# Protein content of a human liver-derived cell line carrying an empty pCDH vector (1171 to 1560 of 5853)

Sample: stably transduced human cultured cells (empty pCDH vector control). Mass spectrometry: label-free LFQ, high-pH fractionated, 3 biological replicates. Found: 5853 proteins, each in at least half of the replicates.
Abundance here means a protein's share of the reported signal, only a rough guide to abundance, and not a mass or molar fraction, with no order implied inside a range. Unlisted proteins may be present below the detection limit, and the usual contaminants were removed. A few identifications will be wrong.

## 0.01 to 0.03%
- A1CF
- ACAA1
- ACAA2
- ACBD3
- ACOT1
- ACOT13
- ACOT7
- ACTL6A
- ADA
- AGFG1
- AGMAT
- AGRN
- ANXA3
- AP1M1
- AP2M1
- AP3D1
- APRT
- ARFGAP1
- ARHGAP1
- ARL1
- ARL3
- ARL8B
- ASGR1
- ATP5MK
- ATP6V1C1
- BAG2
- BCCIP
- BCLAF1
- BLMH
- BLVRA
- BRIX1
- C11orf54
- C3
- CARHSP1
- CCAR2
- CEBPZ
- CFL2
- CGN
- CHDH
- CHERP
- CHMP5
- CIRBP
- CLIC4
- CLPB
- CLPX
- CNBP
- COPS2
- COPS6
- COX7A2
- CPOX
- CPSF6
- CPSF7
- CRK
- CSNK2A2
- CTSC
- CTSZ
- CUL4B
- CYC1
- CYFIP1
- CYRIB
- DAD1
- DDX23
- DDX43
- DENR
- DLST
- DNAJA3
- DNAJC10
- DNAJC7
- DNPH1
- DR1
- DUSP3
- DYNC1LI2
- EBP
- ECH1
- ECHDC1
- EDF1
- EIF1AX/EIF1AY
- EIF4E
- ELAC2
- ELOB
- ELOC
- ELOVL5
- EMG1
- EPHX1
- EPS8
- ERP44
- ESYT2
- EXOSC10
- FBXO2
- FDPS
- FLII
- FLOT1
- FLOT2
- FNBP1L
- FXR1
- GADD45GIP1
- GALE
- GAMT
- GATD3
- GATM
- GBE1
- GBP2
- GCLC
- GFM1
- GIGYF2
- GLMN
- GLOD4
- GNAI2
- GNAS
- GNE
- GNL1
- GNPDA1
- GNPNAT1
- GNS
- GOLGA2
- GOLGA3
- GORASP2
- GPD2
- GPR161
- GPS1
- GRHPR
- GRPEL1
- GRSF1
- GRWD1
- GSTM4
- GTPBP4
- HADH
- HAT1
- HCFC1
- HIBADH
- HINT2
- HMGA2
- HMOX2
- HNRNPAB
- HNRNPH2
- HS2ST1
- IDI1
- IGBP1
- IK
- ILVBL
- IMPA1
- ISYNA1
- ITGA6
- KPNA3
- KPNA4
- KPNA6
- LACTB
- LAMTOR5
- LBR
- LGALS1
- LMO7
- LPP
- LSM2
- LUC7L3
- LYPLA1
- M6PR
- MAGED2
- MAT2B
- MCCC1
- MCCC2
- ME2
- METAP1
- MIA3
- MMS19
- MMUT
- MOGS
- MON2
- MRE11
- MRPL13
- MRPS22
- MRPS7
- MRTO4
- MTAP
- MTPN
- MYO1C
- NAA25
- NAA50
- NAE1
- NANS
- NAPA
- NAXE
- NCAPG
- NCKAP1
- NCLN
- NDUFA5
- NDUFA8
- NDUFS2
- NDUFS3
- NDUFV1
- NIFK
- NPC2
- NPLOC4
- NPM3
- NRDC
- NUCB2
- NUDT5
- NUFIP2
- NUP107
- NUP35
- NUP37
- NUP62
- OCIAD1
- P4HA1
- PABPC4
- PAFAH1B2
- PAK1IP1
- PDAP1
- PDE12
- PDK3
- PDS5A
- PDZK1/PDZK1P1
- PELP1
- PES1
- PFDN2
- PGAM5
- PGRMC2
- PITPNB
- PITRM1
- PKP2
- PLEKHA5
- PLOD1
- PLOD3
- PLXNB2
- PMPCA
- PNPO
- POLR1C
- POLR2B
- PPID
- PPIL1
- PPP1CC
- PPP1R7
- PPP4C
- PREB
- PRKAR1A
- PRKCI
- PRPF4
- PRPF40A
- PSMB2
- PSMD7
- PSMG1
- PSPC1
- PTPN1
- PTRH2
- PYCR2
- QDPR
- RAB10
- RAB21
- RABGGTB
- RANBP3
- RB1CC1
- RBM12
- RBM3
- RBM8A
- RDH11
- RER1
- RFC3
- RNPS1
- RPL34
- RPRD1B
- RRP1B
- RTN3
- S100A13
- S100A16
- SAFB
- SAMHD1
- SAMM50
- SAR1A
- SART3
- SCRN1
- SDF2L1
- SDF4
- SEC22B
- SEC23B
- SEC61G
- SEL1L
- SF3B5
- SF3B6
- SH3BGRL3
- SLC1A5
- SLC25A24
- SLTM
- SMARCA5
- SMARCC2
- SNRPA
- SNRPB/SNRPN
- SNRPC
- SNRPF
- SNX2
- SNX3
- SNX5
- SON
- SORD
- SRSF7
- STT3A
- STT3B
- STX7
- STXBP2
- SUCLA2
- SUMF2
- SUMO1
- SUPT6H
- TBL2
- TBRG4
- TCEA1
- TCERG1
- TIMM13
- TIPRL
- TJP2
- TM9SF4
- TMEM214
- TMEM43
- TMX1
- TMX2
- TNS3
- TOMM40
- TOP2B
- TOR1AIP1
- TPD52
- TRMT1L
- TSFM
- TUBAL3
- TUBG1/TUBG2
- TWF2
- TXLNA
- TXN2
- TXNDC12
- TYMS
- UBE2D2/UBE2D3
- UBE2K
- UBE2M
- UBFD1
- UBTF
- UFL1
- USP15
- USP39
- VAMP3
- VCPIP1
- VIL1
- WBP11
- WDR3
- WDR77
- XPO7
- YARS2
- ZC3HAV1

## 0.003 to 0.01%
- ABCF3
- ACOT9
- ADAM10
- AP2A2
- ATP5MG
- BAIAP2L1
- BIN1
- CDK1
- CLCC1
- COPS5
- CSTF1
- CTNNBL1
- DNAJC2
- EBNA1BP2
- FAHD1
- GRB2
- IRF2BP2
- ITGAV
- KIF11
- KLC1
- MACROH2A2
- MAGT1
- MVD
- NIT2
- NOL6
- NUP54
- NUP85
- PCYOX1
- PDCL3
- PHF3
- PLS1
- POLR1A
- PPME1
- PPP2R5D
- PTGES2
- PYGL
- RAB18
- RAVER1
- SF3A2
- SHTN1
- SLC33A1
- SSR3
- SUN1
- TP53I3
- UBXN1
- ZPR1